## Leishmania donovani LDBPK_311420 (zf-LSD1 domain-containing protein) [E9BMR6]

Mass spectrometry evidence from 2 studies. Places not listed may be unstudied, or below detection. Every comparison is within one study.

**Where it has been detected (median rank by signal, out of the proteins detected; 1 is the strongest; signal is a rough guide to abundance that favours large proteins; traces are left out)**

axenic amastigotes  no. 870 of 2500 (1 study)
cultured cells  no. 2600 of 5800 (2 studies, 2600 to 2700)

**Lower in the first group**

Leishmania donovani ornithine decarboxylase deletion (del-odc) promastigotes | 48 h putrescine starvation vs putrescine-supplemented 0 h | 1.4× (n=3)